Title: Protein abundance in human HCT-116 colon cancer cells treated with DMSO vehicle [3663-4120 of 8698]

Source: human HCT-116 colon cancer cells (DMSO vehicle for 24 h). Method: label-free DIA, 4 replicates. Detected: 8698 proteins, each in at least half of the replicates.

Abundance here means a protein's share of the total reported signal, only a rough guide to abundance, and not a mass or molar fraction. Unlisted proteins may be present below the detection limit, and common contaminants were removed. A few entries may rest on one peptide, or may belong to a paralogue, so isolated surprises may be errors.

TBC1 domain family member 10B (TBC1D10B): 21 ppm; Caspase-6 (CASP6): 21 ppm; RNA-binding protein 47 (RBM47): 21 ppm; Unconventional prefoldin RPB5 interactor 1 (URI1): 21 ppm; DnaJ homolog subfamily C member 1 (DNAJC1): 21 ppm; Complex I assembly factor TIMMDC1, mitochondrial (TIMMDC1): 21 ppm; ADP-dependent glucokinase (ADPGK): 21 ppm; Endonuclease 8-like 2 (NEIL2): 21 ppm; Protein S100-A11 (S100A11): 21 ppm; Pyruvate dehydrogenase protein X component, mitochondrial (PDHX): 21 ppm; RNA-binding protein 6 (RBM6): 21 ppm; Transport and Golgi organization protein 1 homolog (MIA3): 21 ppm; E3 ubiquitin-protein ligase ZNF598 (ZNF598): 21 ppm; Integrin alpha-V (ITGAV): 21 ppm; SWI/SNF-related matrix-associated actin-dependent regulator of chromatin subfamily D member 1 (SMARCD1): 21 ppm; Tubulin-specific chaperone C (TBCC): 21 ppm; Cyclin-dependent kinase inhibitor 1 (CDKN1A): 21 ppm; Dual specificity protein phosphatase 12 (DUSP12): 21 ppm; Vacuolar protein sorting-associated protein 51 homolog (VPS51): 21 ppm; Carnitine O-palmitoyltransferase 2, mitochondrial (CPT2): 21 ppm; Cytokine-like nuclear factor N-PAC (GLYR1): 21 ppm; BUD13 homolog (BUD13): 21 ppm; Protein CUSTOS (CUSTOS): 21 ppm; Coordinator of PRMT5 and differentiation stimulator (COPRS): 21 ppm; Suppressor of tumorigenicity 14 protein (ST14): 21 ppm; Exocyst complex component 7 (EXOC7): 21 ppm; E3 ubiquitin-protein ligase RNF113A (RNF113A): 21 ppm; Protein Wiz (WIZ): 21 ppm; Adenosine 3'-phospho 5'-phosphosulfate transporter 1 (SLC35B2): 21 ppm; Target of rapamycin complex subunit LST8 (MLST8): 21 ppm.
Paladin (PALD1): 21 ppm; 2-hydroxyacylsphingosine 1-beta-galactosyltransferase (UGT8): 21 ppm; Vesicle transport through interaction with t-SNAREs homolog 1B (VTI1B): 21 ppm; Ubiquitin-protein ligase E3C (UBE3C): 21 ppm; Rapamycin-insensitive companion of mTOR (RICTOR): 21 ppm; Serine/threonine-protein kinase 3 (STK3): 21 ppm; Golgi SNAP receptor complex member 1 (GOSR1): 21 ppm; CCR4-NOT transcription complex subunit 9 (CNOT9): 21 ppm; SR-related and CTD-associated factor 8 (SCAF8): 21 ppm; Dipeptidyl peptidase 2 (DPP7): 21 ppm; Alpha-1,6-mannosyl-glycoprotein 2-beta-N-acetylglucosaminyltransferase (MGAT2): 21 ppm; Torsin-1A-interacting protein 2 (TOR1AIP2): 21 ppm; Dual specificity mitogen-activated protein kinase kinase 7 (MAP2K7): 21 ppm; ADP-ribosylation factor-like protein 15 (ARL15): 21 ppm; TNF receptor-associated factor 2 (TRAF2): 21 ppm; Golgin subfamily A member 3 (GOLGA3): 21 ppm; Pre-mRNA-splicing factor SYF2 (SYF2): 21 ppm; E3 ISG15--protein ligase HERC5 (HERC5): 21 ppm; Type-1 angiotensin II receptor-associated protein (AGTRAP): 21 ppm; Probable helicase senataxin (SETX): 21 ppm; Golgi-associated plant pathogenesis-related protein 1 (GLIPR2): 21 ppm; DNA oxidative demethylase ALKBH2 (ALKBH2): 21 ppm; Calretinin (CALB2): 21 ppm; E3 ubiquitin-protein ligase UBR1 (UBR1): 21 ppm; Histone PARylation factor 1 (HPF1): 21 ppm; Protein C-mannosyl-transferase DPY19L1 (DPY19L1): 21 ppm; Guanine nucleotide exchange factor VAV2 (VAV2): 21 ppm; Epidermal growth factor receptor substrate 15 (EPS15): 21 ppm; Glycolipid transfer protein (GLTP): 21 ppm; Integrator complex subunit 13 (INTS13): 21 ppm.
Zinc finger MYM-type protein 3 (ZMYM3): 21 ppm; Melanotransferrin (MELTF): 21 ppm; DnaJ homolog subfamily C member 13 (DNAJC13): 21 ppm; Pseudouridine-5'-phosphatase (PUDP): 20 ppm; Mediator of RNA polymerase II transcription subunit 14 (MED14): 20 ppm; Ribosomal RNA processing protein 36 homolog (RRP36): 20 ppm; RNA polymerase II elongation factor ELL (ELL): 20 ppm; Armadillo repeat-containing protein 1 (ARMC1): 20 ppm; F-actin-uncapping protein LRRC16A (CARMIL1): 20 ppm; Thioredoxin, mitochondrial (TXN2): 20 ppm; Quinone oxidoreductase PIG3 (TP53I3): 20 ppm; Nucleolus and neural progenitor protein (NEPRO): 20 ppm; Mitogen-activated protein kinase 8 (MAPK8): 20 ppm; Poly(ADP-ribose) glycohydrolase (PARG): 20 ppm; Fumarylacetoacetase (FAH): 20 ppm; Metaxin-2 (MTX2): 20 ppm; Tumor protein D53 (TPD52L1): 20 ppm; Cytosolic 5'-nucleotidase 3A (NT5C3A): 20 ppm; Glutathione S-transferase theta-2 (GSTT2/GSTT2B): 20 ppm; NADH-ubiquinone oxidoreductase chain 3 (MT-ND3): 20 ppm; Dedicator of cytokinesis protein 6 (DOCK6/DOCK7): 20 ppm; Centromere protein C (CENPC): 20 ppm; Reduced folate transporter (SLC19A1): 20 ppm; Protein arginine methyltransferase NDUFAF7, mitochondrial (NDUFAF7): 20 ppm; Charged multivesicular body protein 4b (CHMP4B): 20 ppm; Protein CASC3 (CASC3): 20 ppm; Pumilio homolog 2 (PUM2): 20 ppm; Protein CREG1 (CREG1): 20 ppm; V-type proton ATPase 16 kDa proteolipid subunit c (ATP6V0C): 20 ppm; Histone-lysine N-methyltransferase SETD1A (SETD1A): 20 ppm.
NF-kappa-B essential modulator (IKBKG): 20 ppm; Zinc finger protein Rlf (RLF): 20 ppm; Probable ATP-dependent RNA helicase DHX40 (DHX40): 20 ppm; Myosin-IIIb (MYO3B): 20 ppm; Eukaryotic translation initiation factor 5A-2 (EIF5A2): 20 ppm; Probable U3 small nucleolar RNA-associated protein 11 (UTP11): 20 ppm; Folliculin (FLCN): 20 ppm; 2-oxoglutarate and iron-dependent oxygenase domain-containing protein 3 (OGFOD3): 20 ppm; Phosphoinositide 3-kinase regulatory subunit 4 (PIK3R4): 20 ppm; V-type proton ATPase subunit D (ATP6V1D): 20 ppm; UPF0449 protein C19orf25 (C19orf25): 20 ppm; Pre-mRNA-processing factor 39 (PRPF39): 20 ppm; DNA-directed RNA polymerase II subunit RPB3 (POLR2C): 20 ppm; EEF1A lysine methyltransferase 2 (EEF1AKMT2): 20 ppm; Leucine-rich repeat-containing protein 57 (LRRC57): 20 ppm; HLA class I histocompatibility antigen, alpha chain E (HLA-E): 20 ppm; DNA dC->dU-editing enzyme APOBEC-3F (APOBEC3F/APOBEC3C): 20 ppm; Transmembrane protein 209 (TMEM209): 20 ppm; Transcriptional regulator QRICH1 (QRICH1): 20 ppm; Ankycorbin (RAI14): 20 ppm; Endothelin-converting enzyme 1 (ECE1): 20 ppm; Phostensin (PPP1R18): 20 ppm; Late secretory pathway protein AVL9 homolog (AVL9): 20 ppm; Peroxisomal bifunctional enzyme (EHHADH): 20 ppm; Reticulophagy regulator 3 (RETREG3): 20 ppm; tRNA-dihydrouridine(20) synthase [NAD(P)+]-like (DUS2): 20 ppm; von Willebrand factor A domain-containing protein 8 (VWA8): 20 ppm; E3 ubiquitin-protein ligase TRIM11 (TRIM11): 20 ppm; Tudor and KH domain-containing protein (TDRKH): 20 ppm; Dehydrogenase/reductase SDR family member 1 (DHRS1): 20 ppm.
Astrocytic phosphoprotein PEA-15 (PEA15): 20 ppm; Aminoacylase-1 (ACY1): 20 ppm; Serine/threonine-protein kinase LMTK2 (LMTK2): 20 ppm; Protein ECT2 (ECT2): 20 ppm; Nucleoporin NDC1 (NDC1): 20 ppm; Signal transducing adapter molecule 2 (STAM2/STAM): 20 ppm; DENN domain-containing protein 4C (DENND4C): 20 ppm; ATP-dependent RNA helicase DDX55 (DDX55): 20 ppm; Receptor expression-enhancing protein 6 (REEP6): 20 ppm; Peroxisomal biogenesis factor 19 (PEX19): 20 ppm; Vacuolar protein sorting-associated protein 37B (VPS37B): 20 ppm; Terminal nucleotidyltransferase 4B (TENT4B): 20 ppm; Serine/threonine-protein kinase MRCK alpha (CDC42BPA): 20 ppm; Progranulin (GRN): 20 ppm; Soluble lamin-associated protein of 75 kDa (FAM169A): 20 ppm; Protein lin-7 homolog A (LIN7A/LIN7C): 20 ppm; Metalloproteinase inhibitor 1 (TIMP1): 20 ppm; Ubiquitin-conjugating enzyme E2 D1 (UBE2D1/UBE2D4): 20 ppm; NBAS subunit of NRZ tethering complex (NBAS): 20 ppm; Separin (ESPL1): 20 ppm; Xyloside xylosyltransferase 1 (XXYLT1): 20 ppm; Fibronectin type-III domain-containing protein 3A (FNDC3A): 20 ppm; MORC family CW-type zinc finger protein 3 (MORC3): 20 ppm; Caspase-2 (CASP2): 20 ppm; Protein angel homolog 1 (ANGEL1): 20 ppm; Vesicle-associated membrane protein 8 (VAMP8): 20 ppm; Activating signal cointegrator 1 complex subunit 1 (ASCC1): 20 ppm; Actin-histidine N-methyltransferase (SETD3): 20 ppm; Transcription initiation factor TFIID subunit 6 (TAF6): 20 ppm; Anion exchange protein 2 (SLC4A2): 20 ppm.
Neurogenic locus notch homolog protein 2 (NOTCH2): 20 ppm; Tumor necrosis factor receptor superfamily member 10B (TNFRSF10B): 20 ppm; Synaptotagmin-1 (SYT1): 20 ppm; Phosphatidate cytidylyltransferase, mitochondrial (TAMM41): 20 ppm; ATP-dependent RNA helicase DHX8 (DHX8): 20 ppm; Protein phosphatase inhibitor 2 (PPP1R2): 20 ppm; Afadin (AFDN): 20 ppm; Protein disulfide-isomerase TMX3 (TMX3): 20 ppm; Glucose-induced degradation protein 8 homolog (GID8): 20 ppm; Protein FAM83H (FAM83H): 20 ppm; Golgin subfamily A member 4 (GOLGA4): 19 ppm; Equilibrative nucleobase transporter 1 (SLC43A3): 19 ppm; Methylated-DNA--protein-cysteine methyltransferase (MGMT): 19 ppm; Synaptosomal-associated protein 23 (SNAP23): 19 ppm; Dynein light chain Tctex-type 1 (DYNLT1): 19 ppm; GMP reductase 1 (GMPR): 19 ppm; Kunitz-type protease inhibitor 2 (SPINT2): 19 ppm; SEC14-like protein 2 (SEC14L2): 19 ppm; Phosphatidylinositol 4-phosphate 3-kinase C2 domain-containing subunit alpha (PIK3C2A): 19 ppm; E3 ubiquitin-protein ligase MARCHF5 (MARCHF5): 19 ppm; Protein polybromo-1 (PBRM1): 19 ppm; Protein NCBP2AS2 (NCBP2AS2): 19 ppm; DNA-directed RNA polymerase II subunit RPB9 (POLR2I): 19 ppm; UBX domain-containing protein 7 (UBXN7): 19 ppm; Non-structural maintenance of chromosomes element 1 homolog (NSMCE1): 19 ppm; Dehydrogenase/reductase SDR family member 11 (DHRS11): 19 ppm; Ras and Rab interactor-like protein (RINL): 19 ppm; Beta-glucuronidase (GUSB): 19 ppm; Adenylyltransferase and sulfurtransferase MOCS3 (MOCS3): 19 ppm; Ribosome assembly protein METTL17, mitochondrial (METTL17): 19 ppm.
Transmembrane protein 192 (TMEM192): 19 ppm; Mpv17-like protein 2 (MPV17L2): 19 ppm; Activin receptor type-1 (ACVR1): 19 ppm; Myeloid leukemia factor 2 (MLF2): 19 ppm; SH3KBP1-binding protein 1 (SHKBP1/KCTD3): 19 ppm; BPTF-associated chromatin complex component 1 (BACC1): 19 ppm; Small ribosomal subunit protein uS14m (MRPS14): 19 ppm; Autophagy-related protein 9A (ATG9A): 19 ppm; Leucine-rich repeat-containing protein 58 (LRRC58): 19 ppm; Acyl-CoA-binding domain-containing protein 6 (ACBD6): 19 ppm; A-kinase anchor protein 1, mitochondrial (AKAP1): 19 ppm; Propionyl-CoA carboxylase beta chain, mitochondrial (PCCB): 19 ppm; Sorting nexin-4 (SNX4): 19 ppm; Cap-specific mRNA (nucleoside-2'-O-)-methyltransferase 2 (CMTR2): 19 ppm; Cyclin-T1 (CCNT1): 19 ppm; Cystathionine gamma-lyase (CTH): 19 ppm; Cytochrome b-245 chaperone 1 (CYBC1): 19 ppm; Kinesin-like protein KIF18B (KIF18B): 19 ppm; Probable E3 ubiquitin-protein ligase IRF2BPL (IRF2BPL): 19 ppm; Prolyl endopeptidase-like (PREPL): 19 ppm; Lysosomal alpha-mannosidase (MAN2B1): 19 ppm; Serine/threonine-protein phosphatase 6 regulatory subunit 1 (PPP6R1): 19 ppm; H/ACA ribonucleoprotein complex subunit 3 (NOP10): 19 ppm; Thyroid transcription factor 1-associated protein 26 (CCDC59): 19 ppm; Leucine--tRNA ligase, mitochondrial (LARS2): 19 ppm; Armadillo repeat-containing protein 6 (ARMC6): 19 ppm; Nucleoside diphosphate kinase homolog 7 (NME7): 19 ppm; WD repeat and FYVE domain-containing protein 1 (WDFY1): 19 ppm; COMM domain-containing protein 6 (COMMD6): 19 ppm; Transmembrane protein 214 (TMEM214): 19 ppm.
LanC-like protein 2 (LANCL2): 19 ppm; Heat shock 70 kDa protein 13 (HSPA13): 19 ppm; RAB7A-interacting MON1-CCZ1 complex subunit 1 (RIMOC1): 19 ppm; E3 ubiquitin-protein ligase UBR2 (UBR2): 19 ppm; INO80 complex subunit E (INO80E): 19 ppm; DNA-directed RNA polymerase III subunit RPC3 (POLR3C): 19 ppm; Protein numb homolog (NUMB): 19 ppm; Fanconi anemia group D2 protein (FANCD2): 19 ppm; Kinesin-like protein KIF21A (KIF21A): 19 ppm; Leucine zipper protein 1 (LUZP1): 19 ppm; Tyrosine-protein kinase Fer (FER): 19 ppm; Coiled-coil domain-containing protein 9 (CCDC9): 19 ppm; ATP-dependent DNA helicase Q4 (RECQL4): 19 ppm; Diphthine methyl ester synthase (DPH5): 19 ppm; Intraflagellar transport protein 27 homolog (IFT27): 19 ppm; Sortilin-related receptor (SORL1): 19 ppm; NGFI-A-binding protein 2 (NAB2): 19 ppm; Conserved oligomeric Golgi complex subunit 4 (COG4): 19 ppm; Tissue alpha-L-fucosidase (FUCA1): 19 ppm; BTB/POZ domain-containing protein KCTD14 (KCTD14): 19 ppm; Mitochondrial intermembrane space import and assembly protein 40 (CHCHD4): 19 ppm; CDK2-associated and cullin domain-containing protein 1 (CACUL1): 19 ppm; Transcription factor 7-like 2 (TCF7L2): 19 ppm; TRIO and F-actin-binding protein (TRIOBP): 19 ppm; RING finger protein 214 (RNF214): 19 ppm; Protein misato homolog 1 (MSTO1): 19 ppm; Ras-related protein Rab-3A (RAB3A): 19 ppm; Serine/threonine-protein kinase MARK2 (MARK2): 19 ppm; Ubiquitin-associated protein 1 (UBAP1): 19 ppm; Afadin- and alpha-actinin-binding protein (SSX2IP): 19 ppm.
Ras-related GTP-binding protein C (RRAGC/RRAGD): 19 ppm; Myosin phosphatase Rho-interacting protein (MPRIP): 19 ppm; Beta-1,4-galactosyltransferase 1 (B4GALT1): 19 ppm; DNA repair endonuclease XPF (ERCC4): 19 ppm; PRA1 family protein 3 (ARL6IP5): 19 ppm; Ubiquitin carboxyl-terminal hydrolase 19 (USP19): 19 ppm; Serine/threonine-protein kinase RIO2 (RIOK2): 19 ppm; Vacuolar protein sorting-associated protein 33B (VPS33B): 19 ppm; Cytochrome c oxidase assembly protein COX16 homolog, mitochondrial (COX16): 19 ppm; Chromobox protein homolog 8 (CBX8): 19 ppm; Endophilin-B1 (SH3GLB1): 19 ppm; CAP-Gly domain-containing linker protein 1 (CLIP1): 19 ppm; TIP41-like protein (TIPRL): 19 ppm; ASNSD1 upstream open reading frame protein (ASDURF): 19 ppm; Polyribonucleotide 5'-hydroxyl-kinase Clp1 (CLP1): 19 ppm; Erythroid differentiation-related factor 1 (EDRF1): 19 ppm; Cysteine-rich PDZ-binding protein (CRIPT): 19 ppm; Endoplasmic reticulum-Golgi intermediate compartment protein 3 (ERGIC3): 19 ppm; Isoamyl acetate-hydrolyzing esterase 1 homolog (IAH1): 19 ppm; Ribonuclease P protein subunit p25-like protein (RPP25L): 19 ppm; A-kinase anchor protein 17A (AKAP17A): 19 ppm; Laminin subunit gamma-1 (LAMC1): 19 ppm; Guanylate kinase (GUK1): 19 ppm; F-box/WD repeat-containing protein 11 (FBXW11/BTRC): 19 ppm; Mitofusin-1 (MFN1): 19 ppm; HAUS augmin-like complex subunit 6 (HAUS6): 19 ppm; Uridine-cytidine kinase-like 1 (UCKL1): 19 ppm; Oxysterol-binding protein-related protein 6 (OSBPL6/OSBPL3): 19 ppm; N-alpha-acetyltransferase 38, NatC auxiliary subunit (NAA38): 19 ppm; Trafficking protein particle complex subunit 4 (TRAPPC4): 19 ppm.
Constitutive coactivator of peroxisome proliferator-activated receptor gamma (FAM120B): 19 ppm; Aprataxin (APTX): 19 ppm; Ras-related protein Rab-3B (RAB3B): 19 ppm; NCK-interacting protein with SH3 domain (NCKIPSD): 19 ppm; Zinc finger protein 346 (ZNF346): 19 ppm; NADH-cytochrome b5 reductase 2 (CYB5R2): 19 ppm; Serine/threonine-protein phosphatase 4 regulatory subunit 3B (PPP4R3B/PPP4R3A): 19 ppm; Breast cancer anti-estrogen resistance protein 1 (BCAR1): 18 ppm; EH domain-binding protein 1-like protein 1 (EHBP1L1): 18 ppm; SUN domain-containing protein 1 (SUN1): 18 ppm; FAD synthase (FLAD1): 18 ppm; Espin (ESPN): 18 ppm; Transmembrane protein 179B (TMEM179B): 18 ppm; 40S small subunit processome assembly factor 1 (FSAF1): 18 ppm; tRNA (32-2'-O)-methyltransferase regulator THADA (THADA): 18 ppm; Nipped-B-like protein (NIPBL): 18 ppm; Serine/threonine-protein kinase WNK1 (WNK1): 18 ppm; Conserved oligomeric Golgi complex subunit 3 (COG3): 18 ppm; BRI3-binding protein (BRI3BP): 18 ppm; Transcription intermediary factor 1-alpha (TRIM24): 18 ppm; HEAT repeat-containing protein 6 (HEATR6): 18 ppm; Calcium-binding and coiled-coil domain-containing protein 2 (CALCOCO2): 18 ppm; Cysteine desulfurase (NFS1): 18 ppm; Mitochondrial fission factor (MFF): 18 ppm; Iron-sulfur cluster assembly 2 homolog, mitochondrial (ISCA2): 18 ppm; Microtubule nucleation factor SSNA1 (SSNA1): 18 ppm; PIN2/TERF1-interacting telomerase inhibitor 1 (PINX1): 18 ppm; Frizzled-6 (FZD6): 18 ppm; Phosphatidylserine synthase 1 (PTDSS1): 18 ppm; Trafficking protein particle complex subunit 2 (TRAPPC2/TRAPPC2B): 18 ppm.
Coiled-coil domain-containing protein 50 (CCDC50): 18 ppm; Rho guanine nucleotide exchange factor 12 (ARHGEF12): 18 ppm; tRNA (cytidine(32)/guanosine(34)-2'-O)-methyltransferase (FTSJ1): 18 ppm; Patatin-like phospholipase domain-containing protein 2 (PNPLA2): 18 ppm; Phosphatidylinositol 3-kinase regulatory subunit beta (PIK3R2): 18 ppm; Nectin-2 (NECTIN2): 18 ppm; Ubiquitin-conjugating enzyme E2 Q1 (UBE2Q1): 18 ppm; Origin recognition complex subunit 5 (ORC5): 18 ppm; Low-density lipoprotein receptor (LDLR): 18 ppm; Syntaxin-6 (STX6): 18 ppm; Tubulin-specific chaperone E (TBCE): 18 ppm; Multiple myeloma tumor-associated protein 2 (MMTAG2): 18 ppm; BMP-2-inducible protein kinase (BMP2K): 18 ppm; Splicing factor Cactin (CACTIN): 18 ppm; PHD finger protein 23 (PHF23): 18 ppm; Sterile alpha motif domain-containing protein 1 (SAMD1): 18 ppm; COP9 signalosome complex subunit 7b (COPS7B): 18 ppm; Anaphase-promoting complex subunit 16 (ANAPC16): 18 ppm; Rho-associated protein kinase 1 (ROCK1): 18 ppm; PDZ domain-containing protein 8 (PDZD8): 18 ppm; Programmed cell death protein 4 (PDCD4): 18 ppm; Acid sphingomyelinase-like phosphodiesterase 3b (SMPDL3B): 18 ppm; Endoplasmic reticulum junction formation protein lunapark (LNPK): 18 ppm; Asparaginyl-tRNA synthetase (NARS2): 18 ppm; BAG family molecular chaperone regulator 5 (BAG5): 18 ppm; Histone deacetylase complex subunit SAP30 (SAP30): 18 ppm; Sex comb on midleg-like protein 2 (SCML2): 18 ppm; RING-box protein 2 (RNF7): 18 ppm; Transcription factor Sp3 (SP3): 18 ppm; DNA polymerase subunit gamma-1 (POLG): 18 ppm.
Long-chain-fatty-acid--CoA ligase 1 (ACSL1): 18 ppm; DnaJ homolog subfamily C member 21 (DNAJC21): 18 ppm; Exocyst complex component 8 (EXOC8): 18 ppm; Transmembrane protein 14C (TMEM14C): 18 ppm; Ubiquinone biosynthesis protein COQ9, mitochondrial (COQ9): 18 ppm; Tripartite motif-containing protein 26 (TRIM26): 18 ppm; HEAT repeat-containing protein 3 (HEATR3): 18 ppm; Muscleblind-like protein 1 (MBNL1/MBNL3): 18 ppm; Elongin-A (ELOA): 18 ppm; Myc-associated zinc finger protein (MAZ): 18 ppm; Gamma-tubulin complex component 4 (TUBGCP4): 18 ppm; Ras association domain-containing protein 7 (RASSF7): 18 ppm; Phagosome assembly factor 1 (PHAF1): 18 ppm; Mediator of RNA polymerase II transcription subunit 21 (MED21): 18 ppm; Ribonucleoside-diphosphate reductase subunit M2 B (RRM2B): 18 ppm; Tudor-interacting repair regulator protein (NUDT16L1): 18 ppm; 1-acyl-sn-glycerol-3-phosphate acyltransferase alpha (AGPAT1): 18 ppm; Protein unc-93 homolog B1 (UNC93B1): 18 ppm; Ribonuclease P protein subunit p29 (POP4): 18 ppm; Nucleolar protein 12 (NOL12): 18 ppm; Cytochrome b (MT-CYB): 18 ppm; Serine/threonine-protein kinase D2 (PRKD2): 18 ppm; Protein FAM83D (FAM83D): 18 ppm; Phosducin-like protein (PDCL): 18 ppm; RNA-binding protein 27 (RBM27): 18 ppm; Mediator of RNA polymerase II transcription subunit 12 (MED12): 18 ppm; Segment polarity protein dishevelled homolog DVL-1 (DVL1): 18 ppm; Mediator of RNA polymerase II transcription subunit 12-like protein (MED12L/MED12): 18 ppm; Pleckstrin homology domain-containing family A member 1 (PLEKHA1): 18 ppm; TSC22 domain family protein 2 (TSC22D2): 18 ppm.
Adhesion G protein-coupled receptor E5 (ADGRE5): 18 ppm; Elongator complex protein 5 (ELP5): 18 ppm; Zinc finger protein RFP (TRIM27): 18 ppm; Transcription initiation factor TFIID subunit 4 (TAF4): 18 ppm; Importin-13 (IPO13): 18 ppm; Sulfotransferase 1A3 (SULT1A3/SULT1A4): 18 ppm; Ashwin (C2orf49): 18 ppm; Ras-related protein Rab-23 (RAB23): 18 ppm; Zinc finger MYM-type protein 4 (ZMYM4): 18 ppm; Lys-63-specific deubiquitinase BRCC36 (BRCC3): 18 ppm; ORM1-like protein 2 (ORMDL2/ORMDL1): 18 ppm; Selenoprotein N (SELENON): 18 ppm; PH-interacting protein (PHIP): 18 ppm; Alpha-N-acetylglucosaminidase (NAGLU): 18 ppm; Leucine-rich repeat-containing protein 1 (LRRC1): 18 ppm; Protein CIP2A (CIP2A): 18 ppm; Patatin-like phospholipase domain-containing protein 6 (PNPLA6): 18 ppm; WD repeat domain phosphoinositide-interacting protein 2 (WIPI2): 18 ppm; PTB domain-containing engulfment adapter protein 1 (GULP1): 18 ppm; Ras-related protein Rab-6B (RAB6B): 18 ppm; Rhophilin-2 (RHPN2): 18 ppm; GRIP and coiled-coil domain-containing protein 2 (GCC2): 18 ppm; Peroxisomal targeting signal 1 receptor (PEX5): 18 ppm; Sperm-associated antigen 5 (SPAG5): 17 ppm; Protein FAM133B (FAM133B): 17 ppm; Pleckstrin homology-like domain family B member 2 (PHLDB2): 17 ppm; ATP-dependent DNA helicase DDX31 (DDX31): 17 ppm; Brefeldin A-inhibited guanine nucleotide-exchange protein 2 (ARFGEF2/ARFGEF1): 17 ppm; FAST kinase domain-containing protein 5, mitochondrial (FASTKD5): 17 ppm; E3 ubiquitin-protein ligase TRIM21 (TRIM21): 17 ppm.
Transmembrane and ubiquitin-like domain-containing protein 1 (TMUB1): 17 ppm; Integrator complex subunit 4 (INTS4): 17 ppm; Gamma-taxilin (TXLNG): 17 ppm; Frataxin, mitochondrial (FXN): 17 ppm; Arginine/serine-rich coiled-coil protein 2 (RSRC2): 17 ppm; Sphingolipid delta(4)-desaturase DES1 (DEGS1): 17 ppm; Protein FRA10AC1 (FRA10AC1): 17 ppm; Serine/threonine-protein kinase N3 (PKN3): 17 ppm; Small ribosomal subunit protein bS6m (MRPS6): 17 ppm; Peptidyl-tRNA hydrolase (PTRH1): 17 ppm; Anaphase-promoting complex subunit 4 (ANAPC4): 17 ppm; Sulfite oxidase, mitochondrial (SUOX): 17 ppm; Protein unc-119 homolog A (UNC119): 17 ppm; Sideroflexin-4 (SFXN4): 17 ppm; BET1 homolog (BET1): 17 ppm; Histone-lysine N-methyltransferase EZH2 (EZH2): 17 ppm; Mitotic-spindle organizing protein 1 (MZT1): 17 ppm; ER membrane protein complex subunit 5 (MMGT1): 17 ppm; Wolframin (WFS1): 17 ppm; Endonuclease G, mitochondrial (ENDOG): 17 ppm; Constitutive coactivator of PPAR-gamma-like protein 2 (FAM120C/FAM120A): 17 ppm; WD repeat-containing protein 91 (WDR91): 17 ppm; E3 ubiquitin-protein ligase Midline-1 (MID1): 17 ppm; Eukaryotic initiation factor 4A-II (EIF4A2): 17 ppm; Major prion protein (PRNP): 17 ppm; Cryptochrome-2 (CRY2): 17 ppm; PHD finger protein 3 (PHF3): 17 ppm; Centrosomal protein of 170 kDa (CEP170): 17 ppm; Iron-responsive element-binding protein 2 (IREB2): 17 ppm; Alpha-1,2-mannosyltransferase ALG9 (ALG9): 17 ppm.
SIN3-HDAC complex-associated factor (SINHCAF): 17 ppm; 1-phosphatidylinositol 4,5-bisphosphate phosphodiesterase gamma-2 (PLCG2): 17 ppm; Probable ATP-dependent RNA helicase DDX28 (DDX28): 17 ppm; Charged multivesicular body protein 3 (CHMP3): 17 ppm; E2F-associated phosphoprotein (EAPP): 17 ppm; Cullin-5 (CUL5): 17 ppm; KH homology domain-containing protein 4 (KHDC4): 17 ppm; Serine/threonine-protein phosphatase 2A 56 kDa regulatory subunit alpha isoform (PPP2R5A): 17 ppm; Cell adhesion molecule 4 (CADM4): 17 ppm; Bromodomain adjacent to zinc finger domain protein 1A (BAZ1A): 17 ppm; Baculoviral IAP repeat-containing protein 5 (BIRC5): 17 ppm; Telomeric repeat-binding factor 1 (TERF1): 17 ppm; Upstream-binding protein 1 (UBP1): 17 ppm; Beta-sarcoglycan (SGCB): 17 ppm; MAX gene-associated protein (MGA): 17 ppm; BLOC-2 complex member HPS6 (HPS6): 17 ppm; DNA repair protein complementing XP-C cells (XPC): 17 ppm; Leucine-rich repeat protein SHOC-2 (SHOC2): 17 ppm; NADH dehydrogenase [ubiquinone] 1 beta subcomplex subunit 3 (NDUFB3): 17 ppm; Caveolae-associated protein 3 (CAVIN3): 17 ppm; Phosphatidylinositol-binding clathrin assembly protein (PICALM): 17 ppm; Large ribosomal subunit protein uL30m (MRPL30): 17 ppm; RNA-binding protein Musashi homolog 1 (MSI1): 17 ppm; Dedicator of cytokinesis protein 5 (DOCK5): 17 ppm; Nuclear receptor corepressor 2 (NCOR2): 17 ppm; E3 ubiquitin-protein ligase NEDD4-like (NEDD4L): 17 ppm; Lethal(3)malignant brain tumor-like protein 2 (L3MBTL2): 17 ppm; Receptor expression-enhancing protein 4 (REEP4): 17 ppm; Periplakin (PPL): 17 ppm; Cartilage-associated protein (CRTAP): 17 ppm.
Actin, alpha skeletal muscle (ACTA1): 17 ppm; Peflin (PEF1): 17 ppm; Mitochondrial chaperone BCS1 (BCS1L): 17 ppm; INO80 complex subunit C (INO80C): 17 ppm; Golgi apparatus membrane protein TVP23 homolog B (TVP23B): 17 ppm; Conserved oligomeric Golgi complex subunit 2 (COG2): 17 ppm; PHD and RING finger domain-containing protein 1 (PHRF1): 17 ppm; Matrix-remodeling-associated protein 7 (MXRA7): 17 ppm.